CSK Tyrosine-protein kinase CSK, Homo sapiens [P41240] (entries 1 to 288 of 866)

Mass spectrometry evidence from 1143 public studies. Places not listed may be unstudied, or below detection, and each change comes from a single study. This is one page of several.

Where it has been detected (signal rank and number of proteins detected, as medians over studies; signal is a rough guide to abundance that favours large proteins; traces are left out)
- CD4+CCR6+ T cells — rank 180 of 5000 (1 study)
- B cells — rank 170 of 2900 (3 studies, 140 to 300)
- HMy2.C1R cells — rank 340 of 7700 (1 study)
- memory T cells — rank 320 of 5500 (1 study)
- chronic lymphocytic leukemia cells — rank 280 of 3800 (3 studies, 210 to 280)
- naive B cells — rank 280 of 3300 (2 studies, 240 to 310)
- OCI-Ly1 cells — rank 440 of 7900 (1 study)
- intermediate monocytes — rank 340 of 4100 (1 study)
- TEX cells — rank 460 of 6800 (1 study)
- naive T cells — rank 420 of 5400 (1 study)
- CD8+ CAR-T cells — rank 470 of 6400 (1 study)
- skin-derived mast cells — rank 380 of 4100 (1 study)
- regulatory T cells — rank 330 of 3100 (1 study)
- lymphoma cell lines — rank 580 of 9100 (1 study)
- iPSC-derived microglia — rank 420 of 4800 (4 studies, 340 to 1200)
- lymphoblastoid cells — rank 380 of 3600 (2 studies, 330 to 430)
- platelets — rank 360 of 3100 (7 studies, 240 to 480)
- conventional CD4+ T cells — rank 360 of 3000 (1 study)
- gastric tumor tissue immune cells — rank 270 of 1600 (1 study)
- carotid artery — rank 320 of 2200 (1 study)
- CD3+ T cells — rank 390 of 3100 (1 study)
- peripheral blood mononuclear cells — rank 550 of 5900 (5 studies, 170 to 800)
- OPM-2 cells — rank 650 of 8100 (1 study)
- NALM-6 cells — rank 660 of 8100 (1 study)
- activated CD4+ T cells — rank 430 of 3400 (1 study)
- tonsil — rank 520 of 5000 (1 study)
- C1R cells — rank 350 of 2200 (1 study)
- thymus — rank 410 of 3100 (1 study)
- blood platelets — rank 380 of 2600 (4 studies, 220 to 540)
- HL-60 cells — rank 520 of 4600 (6 studies, 380 to 1100)
- CD4+ T cells — rank 550 of 5200 (4 studies, 220 to 1600)
- U1 cells (Homo sapiens with Human immunodeficiency virus 1) — rank 630 of 6400 (1 study)
- OCI cells — rank 420 of 2900 (1 study)
- RC-K8 cells — rank 710 of 7800 (1 study)
- CD4+ CAR-T cells — rank 580 of 5100 (1 study)
- MEG-01 cells — rank 700 of 7300 (2 studies, 480 to 910)
- mesangial cells — rank 680 of 6800 (1 study)
- neutrophils — rank 460 of 3100 (4 studies, 380 to 970)
- umbilical cord blood — rank 390 of 2200 (1 study)
- Ramos cells — rank 570 of 4500 (5 studies, 430 to 970)
- SD-1 cells — rank 640 of 5700 (1 study)
- MNT-1 cells — rank 650 of 5800 (2 studies, 590 to 720)
- MM.1S cells — rank 650 of 5600 (8 studies, middle half 490 to 800)
- gingival crevicular fluid (Homo sapiens with microbial community) — rank 430 of 2500 (1 study)
- LP-1 cells — rank 800 of 8100 (1 study)
- U937 cells — rank 640 of 5400 (6 studies, 300 to 960)
- cervical squamous cell carcinoma cells — rank 700 of 6300 (1 study)
- monocytes (Homo sapiens with Zika virus) — rank 480 of 2800 (1 study)
- CD8+ T cells — rank 470 of 2600 (3 studies, 370 to 500)
- OCI-AML2 cells — rank 660 of 5200 (2 studies, 440 to 880)
- CHP-212 cells — rank 400 of 1900 (1 study)
- KG-1a cells — rank 710 of 6000 (1 study)
- RPMI-8226 cells — rank 650 of 4900 (3 studies, 440 to 900)
- induced regulatory T cells — rank 550 of 3500 (1 study)
- MDA-MB-231-LM2 cells — rank 700 of 5600 (1 study)
- KBM-7 cells — rank 820 of 7500 (1 study)
- 293T cells (Homo sapiens with Severe acute respiratory syndrome coronavirus 2) — rank 860 of 7600 (1 study)
- KG-1 cells — rank 770 of 6000 (1 study)
- T cells — rank 610 of 3700 (7 studies, 410 to 1200)
- pleura — rank 750 of 5500 (1 study)
- JeKo-1 cells — rank 740 of 5500 (1 study)
- HEK293 Flp-In cells — rank 920 of 8400 (1 study)
- iPSC-derived macrophages — rank 680 of 4500 (4 studies, 610 to 1000)
- mobilized peripheral blood CD34+ cells — rank 920 of 8300 (1 study)
- bronchoalveolar lavage fluid — rank 570 of 3200 (2 studies, 560 to 590)
- leukemic stem/progenitor cells — rank 910 of 7800 (1 study)
- THP-1 macrophages (Homo sapiens with Vaccinia virus) — rank 880 of 7200 (1 study)
- LS180 cells — rank 1100 of 11000 (1 study)
- iPSC-derived neuronal cells — rank 930 of 7600 (1 study)
- HFFF2 cells (Homo sapiens with Human betaherpesvirus 5) — rank 880 of 6800 (1 study)
- medulloblastoma tumor — rank 970 of 8300 (1 study)
- MOLT-16 cells — rank 630 of 3400 (1 study)
- CD34+ hematopoietic stem/progenitor cells — rank 900 of 7000 (1 study)
- mammary epithelial and breast cancer cell lines — rank 720 of 4300 (1 study)
- brain endothelial cells — rank 1000 of 8500 (1 study)
- K029A cells — rank 900 of 6600 (1 study)
- A549-hACE2 cells (Homo sapiens with Severe acute respiratory syndrome coronavirus 2) — rank 910 of 6700 (1 study)
- 1321N1 cells — rank 1200 of 11000 (1 study)
- cardiac endothelial cells — rank 1000 of 8400 (1 study)
- peripheral blood leukemia cells — rank 840 of 5600 (3 studies, 810 to 1200)
- monocytes — rank 600 of 2900 (4 studies, 410 to 720)
- Jurkat cells — rank 840 of 5600 (19 studies, middle half 670 to 980)
- ALL-SIL cells — rank 640 of 3300 (1 study)
- A549-hACE2 cells — rank 920 of 6700 (1 study)
- lung endothelial cells — rank 1000 of 8500 (1 study)
- endothelial colony forming cells — rank 1000 of 8300 (1 study)
- kidney endothelial cells — rank 1000 of 8500 (1 study)
- monocyte-derived dendritic cells — rank 530 of 2100 (1 study)
- blood outgrowth endothelial cells — rank 1100 of 8300 (1 study)
- GSC456 glioblastoma stem cells — rank 980 of 7000 (1 study)
- blood neutrophils — rank 690 of 3500 (10 studies, middle half 590 to 870)
- Burkitt lymphoma tumor — rank 820 of 4900 (1 study)
- A549 cells (Homo sapiens with Simian adenovirus Y25 with Severe acute respiratory syndrome coronavirus 2) — rank 950 of 6400 (1 study)
- prostate cancer cells — rank 1200 of 9600 (1 study)
- CD8+ T cell clones — rank 630 of 2800 (1 study)
- liver endothelial cells — rank 1100 of 8400 (1 study)
- mature monocyte-derived dendritic cells — rank 730 of 3800 (1 study)
- mature monocyte-derived dendritic cells (Homo sapiens with human herpesvirus 2) — rank 740 of 3800 (1 study)
- microglia — rank 1000 of 7200 (1 study)
- spleen — rank 680 of 3200 (1 study)
- SKM-1 cells — rank 940 of 6000 (1 study)
- OCI-AML5 cells — rank 930 of 5900 (1 study)
- HEL92.1.7 cells — rank 920 of 5800 (1 study)
- MV4-11 cells — rank 960 of 6300 (6 studies, 520 to 1200)
- HPB-ALL cells — rank 690 of 3200 (1 study)
- LOUCY cells — rank 730 of 3600 (1 study)
- bone marrow plasma cells — rank 860 of 4900 (2 studies, 700 to 1000)
- macrophages — rank 730 of 3600 (2 studies, 730 to 740)
- cancer-associated fibroblasts — rank 1000 of 6700 (2 studies, 610 to 1400)
- cancer cell lines — rank 1000 of 6900 (2 studies, 630 to 1400)
- AML cells — rank 940 of 5800 (4 studies, 510 to 1700)
- monocyte-derived mature dendritic cells — rank 770 of 3900 (1 study)
- vertebra bone marrow — rank 920 of 5400 (1 study)
- MCF7 and T47D cells — rank 1100 of 7400 (1 study)
- synovial membrane — rank 1000 of 7000 (1 study)
- PLB-985 cells — rank 980 of 5900 (1 study)
- Kasumi-1 cells — rank 860 of 4500 (3 studies, 560 to 1200)
- SiHa cells (Homo sapiens with Human papillomavirus type 16) — rank 800 of 3900 (1 study)
- RD cells (Homo sapiens with Enterovirus A71) — rank 660 of 2600 (1 study)
- HAP1 cells — rank 1100 of 7100 (11 studies, middle half 950 to 1200)
- mature monocyte-derived dendritic cells (Homo sapiens with human herpesvirus 1) — rank 800 of 3800 (1 study)
- cardiac microtissue — rank 750 of 3300 (1 study)
- monocyte-derived mature dendritic cells (Homo sapiens with Human alphaherpesvirus 1) — rank 820 of 3900 (1 study)
- monocyte-derived mature dendritic cells (Homo sapiens with Human alphaherpesvirus 2) — rank 820 of 3900 (1 study)
- SNU-C5 cells (Homo sapiens with Escherichia coli) — rank 1300 of 9100 (1 study)
- carotid atherosclerotic plaque — rank 880 of 4400 (1 study)
- THP-1 macrophages — rank 930 of 4900 (9 studies, middle half 830 to 1100)
- ME-1 cells — rank 1000 of 5800 (1 study)
- IMR-90 cells — rank 1200 of 7500 (1 study)
- H441 cells — rank 1200 of 7700 (2 studies, 980 to 1400)
- organotypic epidermis — rank 1100 of 6700 (1 study)
- glioblastoma cells — rank 1100 of 6800 (4 studies, 670 to 1900)
- Mono-Mac-6 cells — rank 1100 of 6000 (1 study)
- THP-1 cells (Homo sapiens with Mycobacterium marinum) — rank 750 of 3100 (1 study)
- HSB-2 cells — rank 790 of 3300 (1 study)
- white blood cells — rank 630 of 2100 (2 studies, 380 to 880)
- KMS-34 cells — rank 940 of 4700 (1 study)
- EOL-1 cells — rank 1100 of 5900 (1 study)
- OCI-AML3 cells — rank 910 of 4300 (3 studies, 570 to 1300)
- MEL202 R625G-DEG cells — rank 1200 of 7900 (1 study)
- Flp-In 293 cells — rank 1200 of 7700 (1 study)
- PL-21 cells — rank 1100 of 5700 (1 study)
- Ishikawa cells — rank 1000 of 5400 (2 studies, 1000 to 1100)
- ML-2 cells — rank 1100 of 5800 (1 study)
- hTERT RPE-1 cells — rank 1200 of 7100 (3 studies, 1000 to 1500)
- skin mast cells — rank 770 of 2900 (1 study)
- LS1034 cells — rank 1300 of 7900 (1 study)
- SNU-C5 cells — rank 1300 of 8000 (1 study)
- low-density neutrophils — rank 820 of 3200 (1 study)
- iPSC-derived endothelial cells — rank 1200 of 6700 (1 study)
- TIG-3 cells — rank 1200 of 6700 (1 study)
- pheochromocytoma cells — rank 870 of 3600 (1 study)
- HFFF2 cells — rank 1200 of 6700 (1 study)
- THP-1 cells — rank 1000 of 4600 (18 studies, middle half 840 to 1300)
- NCI-H292 cells — rank 1100 of 6000 (1 study)
- 293T cells — rank 1100 of 5400 (2 studies, 870 to 1300)
- NCI-H660 cells — rank 1400 of 9500 (1 study)
- iPSC-derived dopaminergic neurons — rank 1400 of 8800 (1 study)
- NCI-H1568 cells — rank 1300 of 7200 (1 study)
- iPSC-derived astrocytes (Homo sapiens with JC polyomavirus) — rank 1300 of 7600 (1 study)
- monocyte-derived macrophages — rank 940 of 3900 (10 studies, middle half 740 to 1300)
- Ewing sarcoma xenograft tumors (Homo sapiens with Mus musculus) — rank 1100 of 5600 (1 study)
- oral squamous cell carcinoma — rank 1000 of 4600 (1 study)
- induced neurons — rank 1200 of 5900 (5 studies, 1100 to 3900)
- sputum — rank 720 of 2200 (2 studies, 500 to 950)
- NB4 cells — rank 1100 of 4900 (2 studies, 790 to 1400)
- medulloblastoma — rank 1400 of 7700 (2 studies, 950 to 1800)
- MM6 cells — rank 1200 of 5900 (1 study)
- cortical plate — rank 790 of 2600 (1 study)
- ovarian clear cell carcinoma cells — rank 1200 of 6100 (1 study)
- aortic endothelial cells — rank 1200 of 6100 (2 studies, 1100 to 1400)
- tumor — rank 1200 of 6200 (1 study)
- pelvis — rank 1200 of 5400 (1 study)
- fibroblasts (Homo sapiens with human cytomegalovirus) — rank 1300 of 6600 (1 study)
- CCRF-CEM cells — rank 950 of 3600 (1 study)
- ES-2 cells — rank 1100 of 4800 (1 study)
- SIG-M5 cells — rank 1200 of 5800 (1 study)
- lung adenocarcinoma cells — rank 1400 of 7100 (2 studies, 980 to 1700)
- QBI-293 cells — rank 1300 of 7000 (1 study)
- skin organoid epidermis — rank 1400 of 7100 (1 study)
- HUVEC — rank 1300 of 6300 (6 studies, 950 to 2600)
- melanoma — rank 1400 of 7300 (3 studies, 960 to 1800)
- HFFF-TERT fibroblasts (Homo sapiens with Human betaherpesvirus 5) — rank 1400 of 7000 (2 studies, 1200 to 1500)
- GP2d cells — rank 1300 of 6200 (1 study)
- SK-MEL-147 cells — rank 1500 of 8000 (1 study)
- peripheral blood AML blasts — rank 1200 of 5500 (1 study)
- blood serum — rank 600 of 1300 (1 study)
- adipose tissue mast cells — rank 890 of 3000 (1 study)
- PEER cells — rank 970 of 3400 (1 study)
- SET-2 cells — rank 1300 of 5900 (1 study)
- articular chondrocytes — rank 1400 of 7200 (1 study)
- MOLT-4 cells — rank 1200 of 5600 (2 studies, 1100 to 1400)
- MOLM-13 cells — rank 1200 of 4800 (4 studies, 350 to 1600)
- EGI-1 cells — rank 1300 of 5800 (1 study)
- T-REx-293 cells — rank 1400 of 7100 (2 studies, 940 to 1900)
- diffuse intrinsic pontine glioma cells — rank 860 of 2600 (1 study)
- vertebra — rank 1300 of 5700 (1 study)
- T-ALL cells — rank 1200 of 4800 (2 studies)
- hESC-derived organoids — rank 1400 of 7200 (1 study)
- MDA-MB-415 cells — rank 1100 of 4000 (1 study)
- adrenal gland — rank 1400 of 6900 (2 studies, 1200 to 1600)
- bone marrow leukemic blasts — rank 800 of 2200 (1 study)
- WM239A cells — rank 1500 of 7200 (1 study)
- LS174T cells — rank 1200 of 4700 (2 studies, 910 to 1500)
- aortic smooth muscle cells — rank 1300 of 5300 (1 study)
- Flp-In T-REx 293 cells — rank 1600 of 8300 (1 study)
- P12-ICHIKAWA cells — rank 1000 of 3300 (1 study)
- THP-1 cells (Homo sapiens with Semliki Forest virus) — rank 1200 of 4900 (1 study)
- cultured cancer cells — rank 1600 of 8300 (1 study)
- HPNE cells — rank 1200 of 4900 (1 study)
- iPSC-derived neural cells — rank 1600 of 8300 (1 study)
- white matter — rank 1300 of 5200 (2 studies, 1100 to 1400)
- KARPAS-45 cells — rank 1000 of 3400 (1 study)
- HEK293 cells — rank 1300 of 5700 (50 studies, middle half 1100 to 1600)
- LX-2 cells — rank 1500 of 7300 (2 studies, 1300 to 1700)
- RKO cells — rank 1300 of 5600 (8 studies, middle half 1100 to 1500)
- coronary artery endothelial cells — rank 1200 of 4800 (2 studies, 1100 to 1400)
- bone marrow — rank 1100 of 3800 (2 studies, 1000 to 1200)
- SK-MEL-28 cells — rank 1500 of 7000 (2 studies, 1200 to 1800)
- MO3.13 cells — rank 1000 of 3200 (1 study)
- MRC-5 cells — rank 1400 of 5900 (1 study)
- epithelial cells — rank 960 of 2900 (1 study)
- esophagus — rank 1100 of 3400 (5 studies, 740 to 1600)
- double-positive cells — rank 1400 of 5800 (1 study)
- endothelial cells — rank 1200 of 4300 (1 study)
- umbilical vein endothelial cells — rank 1400 of 5900 (3 studies, 1000 to 2600)
- cardiac fibroblasts — rank 1100 of 3900 (1 study)
- MAST109 cells — rank 1700 of 8700 (1 study)
- HEL cells — rank 1300 of 5500 (1 study)
- giant cell tumor of bone cells — rank 1500 of 7000 (1 study)
- EA.hy926 cells — rank 1600 of 7900 (2 studies, 1400 to 1800)
- A673 cells — rank 1400 of 5900 (2 studies, 1000 to 1800)
- NB1 cells — rank 1700 of 8300 (2 studies, 1600 to 1800)
- PSN1 cells — rank 1700 of 8900 (1 study)
- differentiated neural progenitor cells — rank 1400 of 5900 (1 study)
- MRC-5 cells (Homo sapiens with Simian adenovirus Y25 with Severe acute respiratory syndrome coronavirus 2) — rank 1400 of 5900 (1 study)
- pancreatic tumor — rank 1700 of 8200 (2 studies, 1600 to 1800)
- pelvis bone marrow — rank 1400 of 5500 (1 study)
- U-87 MG cells — rank 1600 of 7400 (3 studies, 1400 to 2100)
- iPSC-derived neurons — rank 1500 of 6800 (6 studies, 660 to 2200)
- skin tumor — rank 1500 of 6500 (1 study)
- A375 cells — rank 1400 of 5900 (14 studies, middle half 1200 to 1700)
- MFM223 and MDA-MB-231 cells — rank 1500 of 6900 (1 study)
- A2780 cells — rank 1600 of 7300 (3 studies, 1200 to 1800)
- pancreatic stellate cells — rank 1200 of 4200 (1 study)
- telencephalic organoids — rank 1400 of 5900 (1 study)
- MCF-7 cells — rank 1300 of 4600 (30 studies, middle half 930 to 1600)
- neurons — rank 1400 of 5800 (1 study)
- CD34+ bone marrow cells — rank 1200 of 4100 (1 study)
- cardiac organoids — rank 1400 of 5200 (2 studies, 1100 to 1600)
- OV81.2 cells — rank 1600 of 7200 (1 study)
- UT-7 cells — rank 1500 of 5900 (1 study)
- BT-474 cells — rank 1500 of 5800 (4 studies, 940 to 1600)
- KCNR cells — rank 1800 of 8700 (1 study)
- IGROV1 cells — rank 1400 of 5200 (1 study)
- imBMEP-A cells — rank 1100 of 3500 (1 study)
- HEK293T cells — rank 1400 of 5500 (42 studies, middle half 1000 to 1800)
- mammary xenograft tumor (Homo sapiens with Mus musculus) — rank 1800 of 8100 (1 study)
- cultured breast cell line — rank 1600 of 6900 (1 study)
- Mast97 cells — rank 1800 of 8700 (1 study)
- lentoid bodies — rank 1800 of 8700 (1 study)
- head and neck squamous cell carcinoma tumor — rank 1900 of 9200 (1 study)
- iPSC-derived cortical neurons — rank 1400 of 5500 (2 studies, 1400 to 1500)
- A-498 cells — rank 1700 of 7400 (1 study)
- SW620 cells — rank 1600 of 6700 (4 studies, 1300 to 1800)
- peripheral blood leukocytes — rank 1300 of 4100 (1 study)
- ovarian tumor — rank 1700 of 7300 (3 studies, 1400 to 1900)
- HEK293T cells (Homo sapiens with Severe acute respiratory syndrome coronavirus 2) — rank 1400 of 5200 (1 study)
- breast tumor — rank 1300 of 4100 (7 studies, 1100 to 2200)
- MelJuSo cells — rank 1400 of 5000 (2 studies, 970 to 1800)
- Panc-1 cells — rank 1600 of 6200 (6 studies, 1200 to 3200)
- mesenchymal stem cells — rank 1600 of 6300 (3 studies, 1200 to 2100)
- HT-1080 cells — rank 1400 of 5000 (5 studies, 1400 to 1800)
- tumor-associated macrophages — rank 1400 of 4700 (2 studies, 820 to 1900)
- OVCAR-8 cells — rank 1600 of 6300 (2 studies, 1200 to 1900)
- intervertebral disc — rank 750 of 1400 (1 study)
- iPSC-derived cardioids — rank 1400 of 4600 (1 study)
- Huh7 cells (Homo sapiens with Severe acute respiratory syndrome coronavirus 2) — rank 1500 of 5900 (2 studies, 1400 to 1700)
- iPSC-derived midbrain dopaminergic neurons — rank 1700 of 6800 (2 studies, 1600 to 1700)
- A549 cells (Homo sapiens with Severe acute respiratory syndrome coronavirus 2) — rank 1400 of 4500 (3 studies, 1100 to 1600)
- MUTZ-3 cells — rank 1300 of 4200 (1 study)
- trophectoderm-like cells — rank 1900 of 8600 (1 study)
- SH-SY5Y cells — rank 1800 of 7500 (12 studies, middle half 1500 to 2100)
- skull — rank 1300 of 4200 (2 studies, 1100 to 1500)
- HT-29 cells — rank 1800 of 7500 (5 studies, 1500 to 2100)
- HFFF-TERT fibroblasts — rank 1700 of 6900 (2 studies)
- HFFF-TERT fibroblasts (Homo sapiens with Vaccinia virus) — rank 1700 of 6900 (2 studies)
- low-grade serous ovarian carcinoma cell lines — rank 1500 of 5500 (1 study)